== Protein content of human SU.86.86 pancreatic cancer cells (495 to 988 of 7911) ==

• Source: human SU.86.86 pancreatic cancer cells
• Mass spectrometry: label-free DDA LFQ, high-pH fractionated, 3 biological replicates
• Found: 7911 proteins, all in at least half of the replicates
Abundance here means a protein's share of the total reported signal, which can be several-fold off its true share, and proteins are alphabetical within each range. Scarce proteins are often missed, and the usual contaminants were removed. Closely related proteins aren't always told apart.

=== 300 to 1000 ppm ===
ACAA1 [P09110]; ACAD9 [Q9H845]; ACIN1 [Q9UKV3]; ACSL5 [Q9ULC5]; ACTR3 [P61158]; AGK [Q53H12]; ALCAM [Q13740]; ALDH18A1 [P54886]; ANLN [Q9NQW6]; ATL3 [Q6DD88]; ATP5F1C [P36542]; ATP5PO [P48047]; B2M [P61769]; BLTP3A [Q6BDS2]; BOP1 [Q14137]; CAPZA1 [P52907]; CD109 [Q6YHK3]; CD47 [Q08722]; CDC5L [Q99459]; CDH1 [P12830]; CEBPZ [Q03701]; CGN [Q9P2M7]; CKAP5 [Q14008]; CLIC1 [O00299]; COPB2 [P35606]; CORO1C [Q9ULV4]; CTBP2 [P56545]; DBN1 [Q16643].
DDX27 [Q96GQ7]; DNTTIP2 [Q5QJE6]; DSG2 [Q14126]; EIF3C/EIF3CL [Q99613]; EIF3D [O15371]; EIF3G [O75821]; EIF4G2 [P78344]; EMC1 [Q8N766]; EPB41L2 [O43491]; ERH [P84090]; ETFB [P38117]; FAM83H [Q6ZRV2]; FH [P07954]; FLOT1 [O75955]; FSCN1 [Q16658]; FTSJ3 [Q8IY81]; GART [P22102]; GATD3 [P0DPI2]; GDA [Q9Y2T3]; GFPT1 [Q06210]; HEXB [P07686]; HLA-A [P04439]; HM13 [Q8TCT9]; HNRNPDL [O14979]; HUWE1 [Q7Z6Z7]; IARS2 [Q9NSE4]; IDH3A [P50213]; IMPDH2 [P12268].
IPO7 [O95373]; LASP1 [Q14847]; LDLR [P01130]; LETM1 [O95202]; LIMA1 [Q9UHB6]; LONP1 [P36776]; LYAR [Q9NX58]; MCCC2 [Q9HCC0]; MELTF [P08582]; MISP [Q8IVT2]; MPRIP [Q6WCQ1]; MSH2 [P43246]; MSH6 [P52701]; MSN [P26038]; MT-CO2 [P00403]; MTREX [P42285]; NACA [E9PAV3]; NAMPT [P43490]; NME2 [P22392]; NPEPPS [P55786]; NUP133 [Q8WUM0]; NUP155 [O75694]; NUP205 [Q92621]; NUP93 [Q8N1F7]; NUP98 [P52948]; PES1 [O00541]; PFKP [Q01813]; PGD [P52209].
PKP2 [Q99959]; PLXNB2 [O15031]; POR [P16435]; PRDX6 [P30041]; PSMA4 [P25789]; PSMC6 [P62333]; PSMD13 [Q9UNM6]; PSME3 [P61289]; PTMA [P06454]; RAB2A [P61019]; RAP1B/RAP1BL [P61224]; RBM25 [P49756]; RBM39 [Q14498]; RCC2 [Q9P258]; RHOA [P61586]; RNH1 [P13489]; RPL22 [P35268]; RPL23 [P62829]; RPL26 [P61254]; RPL29 [P47914]; RPL31 [P62899]; RPL7 [P18124]; RPS15A [P62244]; SCEL [O95171]; SCFD1 [Q8WVM8]; SEPTIN2 [Q15019]; SLC25A24 [Q6NUK1]; SLC2A1 [P11166].
SLIRP [Q9GZT3]; SMARCA4 [P51532]; SMC3 [Q9UQE7]; SNRNP70 [P08621]; SNRPB [P14678]; SNRPD3 [P62318]; SON [P18583]; SRP14 [P37108]; SRPRB [Q9Y5M8]; SRRT [Q9BXP5]; STAU1 [O95793]; SUCLA2 [Q9P2R7]; TBL3 [Q12788]; TECR [Q9NZ01]; THRAP3 [Q9Y2W1]; TIMM50 [Q3ZCQ8]; TPX2 [Q9ULW0]; TRA2B [P62995]; TXNDC5 [Q8NBS9]; UFL1 [O94874]; UPF1 [Q92900]; USP7 [Q93009]; VARS1 [P26640]; VCL [P18206]; WDR12 [Q9GZL7]; WDR47 [O94967]; WDR75 [Q8IWA0].

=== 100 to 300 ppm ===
ABCC1 [P33527]; ABCD3 [P28288]; ABCE1 [P61221]; ACACA [Q13085]; ACADM [P11310]; ACLY [P53396]; ACOX1 [Q15067]; ACTL6A [O96019]; ADAR [P55265]; AFG3L2 [Q9Y4W6]; AGRN [O00468]; AHCTF1 [Q8WYP5].
AHCY [P23526]; AIMP1 [Q12904]; AK2 [P54819]; AK4 [P27144]; AKR1B1 [P15121]; ALDH2 [P05091]; ALDH3A2 [P51648]; ALDH7A1 [P49419]; ANKLE2 [Q86XL3]; ANP32A [P39687]; ANXA11 [P50995]; ANXA4 [P09525].
AP1B1 [Q10567]; AP2A1 [O95782]; AP2A2 [O94973]; APMAP [Q9HDC9]; ARCN1 [P48444]; ARF4 [P18085]; ARHGDIA [P52565]; ASAH1 [Q13510]; BAG6 [P46379]; BAIAP2 [Q9UQB8]; BASP1 [P80723]; BAZ1B [Q9UIG0].
BCL2L13 [Q9BXK5]; BMS1 [Q14692]; BRIX1 [Q8TDN6]; BSG [P35613]; BUB3 [O43684]; C3 [P01024]; CACYBP [Q9HB71]; CAD [P27708]; CALD1 [Q05682]; CALM3/CALM2/CALM1 [P0DP25]; CAPNS1 [P04632]; CAPZA2 [P47755].
CAST [P20810]; CAVIN1 [Q6NZI2]; CBR1 [P16152]; CBX5 [P45973]; CCDC47 [Q96A33]; CD74 [P04233]; CDC42 [P60953]; CHCHD3 [Q9NX63]; CHP1 [Q99653]; CLPX [O76031]; CNN2 [Q99439]; CNOT1 [A5YKK6].
CNPY2 [Q9Y2B0]; COQ8B [Q96D53]; CORO1B [Q9BR76]; COX4I1 [P13073]; CPD [O75976]; CPOX [P36551]; CPSF1 [Q10570]; CPSF6 [Q16630]; CSNK2A1/CSNK2A3 [P68400]; CTPS1 [P17812]; CTSC [P53634]; CTSZ [Q9UBR2].
CXCL5 [P42830]; CYB5B [O43169]; CYBA [P13498]; DAP3 [P51398]; DCBLD2 [Q96PD2]; DDRGK1 [Q96HY6]; DDX23 [Q9BUQ8]; DDX24 [Q9GZR7]; DDX47 [Q9H0S4]; DDX54 [Q8TDD1]; DDX6 [P26196]; DEK [P35659].
DHRS7 [Q9Y394]; DHRS9 [Q9BPW9]; DHX30 [Q7L2E3]; DIAPH1 [O60610]; DIS3 [Q9Y2L1]; DNAJC13 [O75165]; DNAJC3 [Q13217]; DNM1L [O00429]; DNM2 [P50570]; DNMT1 [P26358]; EBNA1BP2 [Q99848]; ECHS1 [P30084].
EEF1A2 [Q05639]; EFHD2 [Q96C19]; EHD1 [Q9H4M9]; EIF2A [Q9BY44]; EIF2AK2 [P19525]; EIF3F [O00303]; EIF4H [Q15056]; ELOB [Q15370]; EPHX1 [P07099]; ERAP1 [Q9NZ08]; ERP29 [P30040]; ESRP1 [Q6NXG1].
ESYT2 [A0FGR8]; EWSR1 [Q01844]; EXOSC10 [Q01780]; FADS2 [O95864]; FAF2 [Q96CS3]; FAM98B [Q52LJ0]; FANCI [Q9NVI1]; FARSA [Q9Y285]; FAU [P62861]; FDFT1 [P37268]; FKBP2 [P26885]; FLOT2 [Q14254].
FNDC3B [Q53EP0]; FUBP3 [Q96I24]; GALNT2 [Q10471]; GALNT3 [Q14435]; GARS1 [P41250]; GCSH [P23434]; GLG1 [Q92896]; GNL3 [Q9BVP2]; GOLGA2 [Q08379]; GOLGA4 [Q13439]; GOLGA5 [Q8TBA6]; GPI [P06744].
GRSF1 [Q12849]; GSTP1 [P09211]; HCFC1 [P51610]; HKDC1 [Q2TB90]; HNRNPH3 [P31942]; HP1BP3 [Q5SSJ5]; HSD17B10 [Q99714]; HSD17B11 [Q8NBQ5]; IARS1 [P41252]; IDH3B [O43837]; ITPRID2 [P28290]; IVD [P26440].
JRKL [Q9Y4A0]; KHDRBS1 [Q07666]; KIF5B [P33176]; KIFC1 [Q9BW19]; KPNA2 [P52292]; LAMA3 [Q16787]; LAMB1 [P07942]; LAMB3 [Q13751]; LAMC2 [Q13753]; LMAN1 [P49257]; LMO7 [Q8WWI1]; LNPEP [Q9UIQ6].
LPCAT1 [Q8NF37]; LSR [Q86X29]; LTA4H [P09960]; MAL2 [Q969L2]; MAN2A1 [Q16706]; MANF [P55145]; MAP4 [P27816]; MAPRE1 [Q15691]; MARCKS [P29966]; MDC1 [Q14676]; MESD [Q14696]; MIA3 [Q5JRA6].
MICAL2 [O94851]; MIF [P14174]; MLEC [Q14165]; MRPL12 [P52815]; MRPL15 [Q9P015]; MRPS27 [Q92552]; MRPS35 [P82673]; MRTO4 [Q9UKD2]; MYL6 [P60660]; MYO6 [Q9UM54]; NAP1L1 [P55209]; NCBP1 [Q09161].
NCLN [Q969V3]; NCOR2 [Q9Y618]; NDUFV1 [P49821]; NIFK [Q9BYG3]; NOC4L [Q9BVI4]; NOL11 [Q9H8H0]; NQO1 [P15559]; NSUN2 [Q08J23]; NUCB2 [P80303]; NUDT21 [O43809]; NUP107 [P57740]; NUP210 [Q8TEM1].
OCIAD1 [Q9NX40]; OCIAD2 [Q56VL3]; PAICS [P22234]; PALM2AKAP2 [Q9Y2D5]; PARK7 [Q99497]; PCK2 [Q16822]; PCMT1 [P22061]; PCYOX1 [Q9UHG3]; PDHB [P11177]; PDIA5 [Q14554]; PDS5A [Q29RF7]; PDS5B [Q9NTI5].
PGAM1 [P18669]; PGAM5 [Q96HS1]; PHGDH [O43175]; PHIP [Q8WWQ0]; PITRM1 [Q5JRX3]; PLIN3 [O60664]; PML [P29590]; PMPCA [Q10713]; PMPCB [O75439]; POLR2A [P24928]; POLR2B [P30876]; PPM1G [O15355].
PPP2R1A [P30153]; PRDX3 [P30048]; PRDX5 [P30044]; PRPF40A [O75400]; PRPF6 [O94906]; PRRC2C [Q9Y520]; PSIP1 [O75475]; PSMA1 [P25786]; PSMA2 [P25787]; PSMB1 [P20618]; PSMB4 [P28070]; PSMD12 [O00232].
PSMD14 [O00487]; PSMD4 [P55036]; PSMD6 [Q15008]; PSMD7 [P51665]; PSME1 [Q06323]; PSPC1 [Q8WXF1]; PTCD3 [Q96EY7]; PTPN1 [P18031]; PWP2 [Q15269]; PYCR1 [P32322]; QARS1 [P47897]; RAB14 [P61106].
RAB32 [Q13637]; RAB5C [P51148]; RAC1 [P63000]; RAC2 [P15153]; RAD23B [P54727]; RAI14 [Q9P0K7]; RALB [P11234]; RANGAP1 [P46060]; RBM4 [Q9BWF3]; RDH11 [Q8TC12]; RNF213 [Q63HN8]; RPA1 [P27694].
RPL18A [Q02543]; RPL23A [P62750]; RPL32 [P62910]; RPL34 [P49207]; RPL35 [P42766]; RPL35A [P18077]; RPRD1B [Q9NQG5]; RPS12 [P25398]; RPS5 [P46782]; RRP1B [Q14684]; RTN3 [O95197]; S100A10 [P60903].
S100A6 [P06703]; SACM1L [Q9NTJ5]; SAE1 [Q9UBE0]; SAMM50 [Q9Y512]; SARNP [P82979]; SART1 [O43290]; SCP2 [P22307]; SDCBP [O00560]; SEC11A [P67812]; SEPTIN11 [Q9NVA2]; SEPTIN7 [Q16181]; SF1 [Q15637].
SFXN1 [Q9H9B4]; SHKBP1 [Q8TBC3]; SLC1A5 [Q15758]; SLC25A11 [Q02978]; SMARCC2 [Q8TAQ2]; SMC2 [O95347]; SMC4 [Q9NTJ3]; SNRPA1 [P09661]; SNRPD1 [P62314]; SNU13 [P55769]; SPATS2L [Q9NUQ6]; SPCS2 [Q15005].
SPTBN2 [O15020]; SPTLC1 [O15269]; SRP68 [Q9UHB9]; SRPRA [P08240]; SRSF2 [Q01130]; SRSF7 [Q16629]; STT3A [P46977]; SUB1 [P53999]; SUCLG2 [Q96I99]; SUN1 [O94901]; SUPT6H [Q7KZ85]; SYMPK [Q92797].
TAF15 [Q92804]; TAP1 [Q03518]; TAP2 [Q03519]; TARDBP [Q13148]; TARS1 [P26639]; TBL2 [Q9Y4P3]; TBRG4 [Q969Z0]; TCEA1 [P23193]; TCERG1 [O14776]; TCOF1 [Q13428]; TIMM44 [O43615]; TM9SF2 [Q99805].
TM9SF4 [Q92544]; TMED7 [Q9Y3B3]; TMEM43 [Q9BTV4]; TMOD3 [Q9NYL9]; TMX1 [Q9H3N1]; TNKS1BP1 [Q9C0C2]; TNPO1 [Q92973]; TP53BP1 [Q12888]; TPD52 [P55327]; TPM1 [P09493]; TPP2 [P29144]; TRIP12 [Q14669].
TRPV2 [Q9Y5S1]; TSFM [P43897]; TWF2 [Q6IBS0]; U2AF1 [Q01081]; U2AF2 [P26368]; U2SURP [O15042]; UBAP2L [Q14157]; UBE2I [P63279]; UBR4 [Q5T4S7]; UQCRB [P14927]; UQCRC2 [P22695]; USO1 [O60763].
USP10 [Q14694]; USP14 [P54578]; USP5 [P45974]; UTP14A [Q9BVJ6]; UTP20 [O75691]; UTRN [P46939]; VAMP3 [Q15836]; VAPA [Q9P0L0]; WDR3 [Q9UNX4]; WDR43 [Q15061]; XPO1 [O14980]; XPO5 [Q9HAV4].
XRN2 [Q9H0D6]; YARS2 [Q9Y2Z4]; YBX3 [P16989]; ZC3H14 [Q6PJT7]; ZC3HAV1 [Q7Z2W4]; ZFR [Q96KR1]; ZNF638 [Q14966].